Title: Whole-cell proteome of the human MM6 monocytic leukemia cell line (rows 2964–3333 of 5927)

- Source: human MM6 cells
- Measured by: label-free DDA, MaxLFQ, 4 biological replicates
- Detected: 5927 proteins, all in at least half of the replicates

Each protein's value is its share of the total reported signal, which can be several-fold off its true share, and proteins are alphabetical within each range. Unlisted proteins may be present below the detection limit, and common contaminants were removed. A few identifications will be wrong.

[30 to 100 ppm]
- AAMP (Angio-associated migratory cell protein)
- ABI1 (Abl interactor 1)
- ABR (Active breakpoint cluster region-related protein)
- ACAP2 (Arf-GAP with coiled-coil, ANK repeat and PH domain-containing protein 2)
- ACOT2 (Acyl-coenzyme A thioesterase 2, mitochondrial)
- ACSF2 (Medium-chain acyl-CoA ligase ACSF2, mitochondrial)
- ACSL5 (Long-chain-fatty-acid--CoA ligase 5)
- ACTR8 (Actin-related protein 8)
- AGMAT (Guanidino acid hydrolase, mitochondrial)
- ALDH2 (Aldehyde dehydrogenase, mitochondrial)
- AMPD2 (AMP deaminase 2)
- ANAPC5 (Anaphase-promoting complex subunit 5)
- ANKFY1 (Rabankyrin-5)
- ANKRD17 (Ankyrin repeat domain-containing protein 17)
- APBB1IP (Amyloid beta A4 precursor protein-binding family B member 1-interacting protein)
- ARFGEF2 (Brefeldin A-inhibited guanine nucleotide-exchange protein 2)
- ARL3 (ADP-ribosylation factor-like protein 3)
- ARSB (Arylsulfatase B)
- ASAP1 (Arf-GAP with SH3 domain, ANK repeat and PH domain-containing protein 1)
- ASCC2 (Activating signal cointegrator 1 complex subunit 2)
- ASPH (Aspartyl/asparaginyl beta-hydroxylase)
- ATP2B1 (Plasma membrane calcium-transporting ATPase 1)
- ATP6AP1 (V-type proton ATPase subunit S1)
- ATP6V1D (V-type proton ATPase subunit D)
- ATXN2 (Ataxin-2)
- BABAM1 (BRISC and BRCA1-A complex member 1)
- BABAM2 (BRISC and BRCA1-A complex member 2)
- BAG3 (BAG family molecular chaperone regulator 3)
- BNIP1 (Vesicle transport protein SEC20)
- BRK1 (Protein BRICK1)
- C1orf50 (Uncharacterized protein C1orf50)
- CAPN7 (Calpain-7)
- CC2D1A (Coiled-coil and C2 domain-containing protein 1A)
- CCDC25 (Coiled-coil domain-containing protein 25)
- CD2BP2 (CD2 antigen cytoplasmic tail-binding protein 2)
- CD38 (ADP-ribosyl cyclase/cyclic ADP-ribose hydrolase 1)
- CD53 (Leukocyte surface antigen CD53)
- CD74 (HLA class II histocompatibility antigen gamma chain)
- CD93 (Complement component C1q receptor)
- CDC123 (Translation initiation factor eIF2 assembly protein)
- CDC42BPA (Serine/threonine-protein kinase MRCK alpha)
- CDK13 (Cyclin-dependent kinase 13)
- CDK5 (Cyclin-dependent kinase 5)
- CHAF1A (Chromatin assembly factor 1 subunit A)
- CHAF1B (Chromatin assembly factor 1 subunit B)
- CIAO2B (Cytosolic iron-sulfur assembly component 2B)
- CKS2 (Cyclin-dependent kinases regulatory subunit 2)
- CLCN7 (H(+)/Cl(-) exchange transporter 7)
- CMSS1 (Protein CMSS1)
- COG5 (Conserved oligomeric Golgi complex subunit 5)
- COMMD4 (COMM domain-containing protein 4)
- CUTC (Copper homeostasis protein cutC homolog)
- CXorf38 (Uncharacterized protein CXorf38)
- DCAF1 (DDB1- and CUL4-associated factor 1)
- DEFB1 (Beta-defensin 1)
- DENND4A (C-myc promoter-binding protein)
- DHPS (Deoxyhypusine synthase)
- DHX29 (ATP-dependent RNA helicase DHX29)
- DIS3L2 (DIS3-like exonuclease 2)
- DLG1 (Disks large homolog 1)
- DNAJA4 (DnaJ homolog subfamily A member 4)
- DNAJC1 (DnaJ homolog subfamily C member 1)
- DR1 (Protein Dr1)
- DYRK1A (Dual specificity tyrosine-phosphorylation-regulated kinase 1A)
- ECE2 (Endothelin-converting enzyme 2)
- EHMT2 (Histone-lysine N-methyltransferase EHMT2)
- EML2 (Echinoderm microtubule-associated protein-like 2)
- ERCC5 (DNA excision repair protein ERCC-5)
- ERGIC3 (Endoplasmic reticulum-Golgi intermediate compartment protein 3)
- ETV6 (Transcription factor ETV6)
- EVI2B (Protein EVI2B)
- EXOSC6 (Exosome complex component MTR3)
- EXOSC9 (Exosome complex component RRP45)
- FADS1 (Acyl-CoA (8-3)-desaturase)
- FAM32A (Protein FAM32A)
- FES (Tyrosine-protein kinase Fes/Fps)
- FLYWCH2 (FLYWCH family member 2)
- FNDC3B (Fibronectin type III domain-containing protein 3B)
- GAA (Lysosomal alpha-glucosidase)
- GGPS1 (Geranylgeranyl pyrophosphate synthase)
- GOSR1 (Golgi SNAP receptor complex member 1)
- GSDMD (Gasdermin-D)
- GTPBP1 (GTP-binding protein 1)
- H6PD (GDH/6PGL endoplasmic bifunctional protein)
- HAX1 (HCLS1-associated protein X-1)
- HEATR5B (HEAT repeat-containing protein 5B)
- HELLS (Lymphoid-specific helicase)
- HEXIM1 (Protein HEXIM1)
- HLTF (Helicase-like transcription factor)
- HMMR (Hyaluronan mediated motility receptor)
- HOOK3 (Protein Hook homolog 3)
- HS1BP3 (HCLS1-binding protein 3)
- HTATIP2 (Protein HTATIP2)
- HTRA2 (Serine protease HTRA2, mitochondrial)
- IFI35 (Interferon-induced 35 kDa protein)
- IGF2BP3 (Insulin-like growth factor 2 mRNA-binding protein 3)
- IGFBP7 (Insulin-like growth factor-binding protein 7)
- IKBIP (Inhibitor of nuclear factor kappa-B kinase-interacting protein)
- INTS7 (Integrator complex subunit 7)
- IRF8 (Interferon regulatory factor 8)
- IRS2 (Insulin receptor substrate 2)
- ITSN2 (Intersectin-2)
- KAT7 (Histone acetyltransferase KAT7)
- KIAA2013 (Uncharacterized protein KIAA2013)
- KIF20B (Kinesin-like protein KIF20B)
- KNTC1 (Kinetochore-associated protein 1)
- KRAS (GTPase KRas)
- LARP4 (La-related protein 4)
- LSM1 (U6 snRNA-associated Sm-like protein LSm1)
- LY75 (Lymphocyte antigen 75)
- MAP4K4 (Mitogen-activated protein kinase kinase kinase kinase 4)
- MAVS (Mitochondrial antiviral-signaling protein)
- MED1 (Mediator of RNA polymerase II transcription subunit 1)
- MED23 (Mediator of RNA polymerase II transcription subunit 23)
- MIPEP (Mitochondrial intermediate peptidase)
- MON2 (Protein MON2 homolog)
- MRPL2 (Large ribosomal subunit protein uL2m)
- MRPL4 (Large ribosomal subunit protein uL4m)
- MRPL41 (Large ribosomal subunit protein mL41)
- MRPS26 (Small ribosomal subunit protein mS26)
- MRPS31 (Small ribosomal subunit protein mS31)
- MRPS6 (Small ribosomal subunit protein bS6m)
- MTIF3 (Translation initiation factor IF-3, mitochondrial)
- NBEAL2 (Neurobeachin-like protein 2)
- NCBP2 (Nuclear cap-binding protein subunit 2)
- NDUFB5 (NADH dehydrogenase [ubiquinone] 1 beta subcomplex subunit 5, mitochondrial)
- NDUFS8 (NADH dehydrogenase [ubiquinone] iron-sulfur protein 8, mitochondrial)
- NGDN (Neuroguidin)
- NIP7 (60S ribosome subunit biogenesis protein NIP7 homolog)
- NOL7 (U3 small nucleolar RNA-associated protein NOL7)
- NOL9 (Polynucleotide 5'-hydroxyl-kinase NOL9)
- NOM1 (Nucleolar MIF4G domain-containing protein 1)
- NTMT1 (N-terminal Xaa-Pro-Lys N-methyltransferase 1)
- OGFOD1 (Prolyl 3-hydroxylase OGFOD1)
- OTUD6B (Deubiquitinase OTUD6B)
- OVCA2 (Esterase OVCA2)
- PATL1 (Protein PAT1 homolog 1)
- PCF11 (Pre-mRNA cleavage complex 2 protein Pcf11)
- PCNT (Pericentrin)
- PDCD2L (Programmed cell death protein 2-like)
- PIK3C3 (Phosphatidylinositol 3-kinase catalytic subunit type 3)
- PIKFYVE (1-phosphatidylinositol 3-phosphate 5-kinase)
- PIP4K2A (Phosphatidylinositol 5-phosphate 4-kinase type-2 alpha)
- PLK1 (Serine/threonine-protein kinase PLK1)
- POLE (DNA polymerase epsilon catalytic subunit A)
- PPHLN1 (Periphilin-1)
- PPWD1 (Peptidylprolyl isomerase domain and WD repeat-containing protein 1)
- PRKAG1 (5'-AMP-activated protein kinase subunit gamma-1)
- PRPF39 (Pre-mRNA-processing factor 39)
- PSME3IP1 (PSME3-interacting protein)
- PTPRE (Receptor-type tyrosine-protein phosphatase epsilon)
- RAB9A (Ras-related protein Rab-9A)
- RABL3 (Rab-like protein 3)
- RAP2B (Ras-related protein Rap-2b)
- RASSF2 (Ras association domain-containing protein 2)
- RCC1L (RCC1-like G exchanging factor-like protein)
- RFTN1 (Raftlin)
- RIOX1 (Ribosomal oxygenase 1)
- RNF181 (E3 ubiquitin-protein ligase RNF181)
- RNGTT (mRNA-capping enzyme)
- RPP40 (Ribonuclease P protein subunit p40)
- RPUSD2 (Pseudouridylate synthase RPUSD2)
- RTTN (Rotatin)
- RUNX2 (Runt-related transcription factor 2)
- SAP30BP (SAP30-binding protein)
- SCARB2 (Lysosome membrane protein 2)
- SDHAF4 (Succinate dehydrogenase assembly factor 4, mitochondrial)
- SELENOF (Selenoprotein F)
- SELPLG (P-selectin glycoprotein ligand 1)
- SEPHS2 (Selenide, water dikinase 2)
- SHMT1 (Serine hydroxymethyltransferase, cytosolic)
- SHOC2 (Leucine-rich repeat protein SHOC-2)
- SIGMAR1 (Sigma non-opioid intracellular receptor 1)
- SLC25A12 (Electrogenic aspartate/glutamate antiporter SLC25A12, mitochondrial)
- SLC25A22 (Mitochondrial glutamate carrier 1)
- SLC2A1 (Solute carrier family 2, facilitated glucose transporter member 1)
- SLC38A10 (Solute carrier family 38 member 10)
- SLC39A7 (Zinc transporter SLC39A7)
- SLX9 (Ribosome biogenesis protein SLX9 homolog)
- SMAD3 (Mothers against decapentaplegic homolog 3)
- SMAP2 (Stromal membrane-associated protein 2)
- SMARCD1 (SWI/SNF-related matrix-associated actin-dependent regulator of chromatin subfamily D member 1)
- SMC5 (Structural maintenance of chromosomes protein 5)
- SNUPN (Snurportin-1)
- SREK1 (Splicing regulatory glutamine/lysine-rich protein 1)
- STX12 (Syntaxin-12)
- TBC1D23 (TBC1 domain family member 23)
- TBXAS1 (Thromboxane-A synthase)
- TCIRG1 (V-type proton ATPase 116 kDa subunit a 3)
- TMED8 (Protein TMED8)
- TMEM30A (Cell cycle control protein 50A)
- TMEM38B (Trimeric intracellular cation channel type B)
- TNPO2 (Transportin-2)
- TOR1B (Torsin-1B)
- TRAF3IP3 (TRAF3-interacting JNK-activating modulator)
- TRAM1 (Translocating chain-associated membrane protein 1)
- TRIM24 (Transcription intermediary factor 1-alpha)
- TRMT2A (tRNA (uracil-5-)-methyltransferase homolog A)
- TSC22D4 (TSC22 domain family protein 4)
- TUBB2B (Tubulin beta-2B chain)
- UBE2E2 (Ubiquitin-conjugating enzyme E2 E2)
- UBL4A (Ubiquitin-like protein 4A)
- UQCR10 (Cytochrome b-c1 complex subunit 9)
- USP25 (Ubiquitin carboxyl-terminal hydrolase 25)
- USP34 (Ubiquitin carboxyl-terminal hydrolase 34)
- USP36 (Ubiquitin carboxyl-terminal hydrolase 36)
- VIPAS39 (Spermatogenesis-defective protein 39 homolog)
- VKORC1 (Vitamin K epoxide reductase complex subunit 1)
- VKORC1L1 (Vitamin K epoxide reductase complex subunit 1-like protein 1)
- VPS13A (Intermembrane lipid transfer protein VPS13A)
- VPS28 (Vacuolar protein sorting-associated protein 28 homolog)
- VWA8 (von Willebrand factor A domain-containing protein 8)
- WAC (WW domain-containing adapter protein with coiled-coil)
- WASHC5 (WASH complex subunit 5)
- YARS2 (Tyrosine--tRNA ligase, mitochondrial)
- ZC3H13 (Zinc finger CCCH domain-containing protein 13)
- ZFP91 (E3 ubiquitin-protein ligase ZFP91)

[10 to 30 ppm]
- ABHD12 (Lysophosphatidylserine lipase ABHD12)
- ADA (Adenosine deaminase)
- ADPRS (ADP-ribosylhydrolase ARH3)
- AGTRAP (Type-1 angiotensin II receptor-associated protein)
- ANO6 (Anoctamin-6)
- ARID1B (AT-rich interactive domain-containing protein 1B)
- ARL6IP4 (ADP-ribosylation factor-like protein 6-interacting protein 4)
- ARMC10 (Armadillo repeat-containing protein 10)
- ATRIP (ATR-interacting protein)
- BAG1 (BAG family molecular chaperone regulator 1)
- BDH1 (D-beta-hydroxybutyrate dehydrogenase, mitochondrial)
- BMI1 (Polycomb complex protein BMI-1)
- BPNT2 (Golgi-resident adenosine 3',5'-bisphosphate 3'-phosphatase)
- BST1 (ADP-ribosyl cyclase/cyclic ADP-ribose hydrolase 2)
- CAPN2 (Calpain-2 catalytic subunit)
- CASP8 (Caspase-8)
- CBR3 (Carbonyl reductase [NADPH] 3)
- CCDC137 (Coiled-coil domain-containing protein 137)
- CCNK (Cyclin-K)
- CD81 (CD81 antigen)
- CDC27 (Cell division cycle protein 27 homolog)
- CHD3 (Chromodomain-helicase-DNA-binding protein 3)
- CKS1B (Cyclin-dependent kinases regulatory subunit 1)
- CNOT2 (CCR4-NOT transcription complex subunit 2)
- COA7 (Cytochrome c oxidase assembly factor 7)
- COX7B (Cytochrome c oxidase subunit 7B, mitochondrial)
- CTBP2 (C-terminal-binding protein 2)
- CXXC1 (CXXC-type zinc finger protein 1)
- CYBC1 (Cytochrome b-245 chaperone 1)
- DAGLB (Diacylglycerol lipase-beta)
- DDAH2 (Putative hydrolase DDAH2)
- DDX49 (Probable ATP-dependent RNA helicase DDX49)
- DERA (Deoxyribose-phosphate aldolase)
- DERL1 (Derlin-1)
- DPYSL3 (Dihydropyrimidinase-related protein 3)
- EHHADH (Peroxisomal bifunctional enzyme)
- EIF2D (Eukaryotic translation initiation factor 2D)
- EIPR1 (EARP and GARP complex-interacting protein 1)
- EMP3 (Epithelial membrane protein 3)
- ENG (Endoglin)
- EXOC8 (Exocyst complex component 8)
- EXOSC5 (Exosome complex component RRP46)
- F11R (Junctional adhesion molecule A)
- F5H0B0
- FADD (FAS-associated death domain protein)
- FAM91A1 (Protein FAM91A1)
- FAM98A (Protein FAM98A)
- FHOD1 (FH1/FH2 domain-containing protein 1)
- FIS1 (Mitochondrial fission 1 protein)
- FKBPL (FK506-binding protein-like)
- FXN (Frataxin, mitochondrial)
- GABPB1 (GA-binding protein subunit beta-1)
- GADD45GIP1 (Large ribosomal subunit protein mL64)
- GALM (Galactose mutarotase)
- GNPDA1 (Glucosamine-6-phosphate deaminase 1)
- GTF2H2/GTF2H2C (General transcription factor IIH subunit 2)
- HACL1 (2-hydroxyacyl-CoA lyase 1)
- HAUS6 (HAUS augmin-like complex subunit 6)
- IFI30 (Gamma-interferon-inducible lysosomal thiol reductase)
- IMP3 (U3 small nucleolar ribonucleoprotein protein IMP3)
- INTS5 (Integrator complex subunit 5)
- INTS9 (Integrator complex subunit 9)
- IRF3 (Interferon regulatory factor 3)
- IRGQ (Immunity-related GTPase family Q protein)
- KCMF1 (E3 ubiquitin-protein ligase KCMF1)
- LANCL2 (LanC-like protein 2)
- LAT2 (Linker for activation of T-cells family member 2)
- LDAH (Lipid droplet-associated hydrolase)
- LGALS3 (Galectin-3)
- LIMD1 (LIM domain-containing protein 1)
- LUC7L (Putative RNA-binding protein Luc7-like 1)
- MINPP1 (Multiple inositol polyphosphate phosphatase 1)
- MLLT1 (Protein ENL)
- MORF4L2 (Mortality factor 4-like protein 2)
- MRPL10 (Large ribosomal subunit protein uL10m)
- MRPL16 (Large ribosomal subunit protein uL16m)
- MRPL24 (Large ribosomal subunit protein uL24m)
- MRPL27 (Large ribosomal subunit protein bL27m)
- MSI2 (RNA-binding protein Musashi homolog 2)
- MTPAP (Poly(A) RNA polymerase, mitochondrial)
- NADK2 (NAD kinase 2, mitochondrial)
- NCAPG2 (Condensin-2 complex subunit G2)
- NDUFAF3 (NADH dehydrogenase [ubiquinone] 1 alpha subcomplex assembly factor 3)
- NDUFB9 (NADH dehydrogenase [ubiquinone] 1 beta subcomplex subunit 9)
- NEK7 (Serine/threonine-protein kinase Nek7)
- NEU1 (Sialidase-1)
- NFU1 (NFU1 iron-sulfur cluster scaffold homolog, mitochondrial)
- NMRAL1 (NmrA-like family domain-containing protein 1)
- NSD3 (Histone-lysine N-methyltransferase NSD3)
- NUDT19 (Acyl-coenzyme A diphosphatase NUDT19)
- NUDT9 (ADP-ribose pyrophosphatase, mitochondrial)
- OFD1 (Centriole and centriolar satellite protein OFD1)
- PAXX (Protein PAXX)
- PIGK (GPI-anchor transamidase)
- PITHD1 (PITH domain-containing protein 1)
- PLBD2 (Putative phospholipase B-like 2)
- PLD3 (5'-3' exonuclease PLD3)
- POLD3 (DNA polymerase delta subunit 3)
- POLE4 (DNA polymerase epsilon subunit 4)
- POLR1F (DNA-directed RNA polymerase I subunit RPA43)
- POLR2J/POLR2J2/POLR2J3 (DNA-directed RNA polymerase II subunit RPB11-a)
- PPP2R5A (Serine/threonine-protein phosphatase 2A 56 kDa regulatory subunit alpha isoform)
- PPP4R1 (Serine/threonine-protein phosphatase 4 regulatory subunit 1)
- PQBP1 (Polyglutamine-binding protein 1)
- PSTPIP2 (Proline-serine-threonine phosphatase-interacting protein 2)
- PTEN (Phosphatidylinositol 3,4,5-trisphosphate 3-phosphatase and dual-specificity protein phosphatase PTEN)
- QTRT2 (Queuine tRNA-ribosyltransferase accessory subunit 2)
- RALBP1 (RalA-binding protein 1)
- RBM33 (RNA-binding protein 33)
- RNASE6 (Ribonuclease K6)
- RNF113A (E3 ubiquitin-protein ligase RNF113A)
- RSBN1L (Lysine-specific demethylase RSBN1L)
- S100A10 (Protein S100-A10)
- SAP130 (Histone deacetylase complex subunit SAP130)
- SCLY (Selenocysteine lyase)
- SCO1 (Protein SCO1 homolog, mitochondrial)
- SCRN3 (Secernin-3)
- SFXN4 (Sideroflexin-4)
- SLAIN1 (SLAIN motif-containing protein 1)
- SNF8 (Vacuolar-sorting protein SNF8)
- SPAG5 (Sperm-associated antigen 5)
- SPAG7 (Sperm-associated antigen 7)
- SPECC1 (Cytospin-B)
- SPTLC2 (Serine palmitoyltransferase 2)
- STAT5A (Signal transducer and activator of transcription 5A)
- STX18 (Syntaxin-18)
- STX5 (Syntaxin-5)
- SUGP1 (SURP and G-patch domain-containing protein 1)
- SUN1 (SUN domain-containing protein 1)
- TBC1D9B (TBC1 domain family member 9B)
- TBCC (Tubulin-specific chaperone C)
- TBK1 (Serine/threonine-protein kinase TBK1)
- TFB1M (Dimethyladenosine transferase 1, mitochondrial)
- THOC6 (THO complex subunit 6)
- TMEM126A (Transmembrane protein 126A)
- TOR1A (Torsin-1A)
- TRAF2 (TNF receptor-associated factor 2)
- TRIP13 (Pachytene checkpoint protein 2 homolog)
- TTC17 (Tetratricopeptide repeat protein 17)
- TTC9C (Tetratricopeptide repeat protein 9C)
- TTK (Dual specificity protein kinase TTK)
- UBE2G2 (Ubiquitin-conjugating enzyme E2 G2)
- UBE2L6 (Ubiquitin/ISG15-conjugating enzyme E2 L6)
- UBE2T (Ubiquitin-conjugating enzyme E2 T)
- UBLCP1 (Ubiquitin-like domain-containing CTD phosphatase 1)
- UBQLN2 (Ubiquilin-2)
- UBXN4 (UBX domain-containing protein 4)
- UTP25 (U3 small nucleolar RNA-associated protein 25 homolog)
- VPS33B (Vacuolar protein sorting-associated protein 33B)
- VPS36 (Vacuolar protein-sorting-associated protein 36)
- WASF2 (Actin-binding protein WASF2)
- WDR44 (WD repeat-containing protein 44)
- ZCCHC3 (Zinc finger CCHC domain-containing protein 3)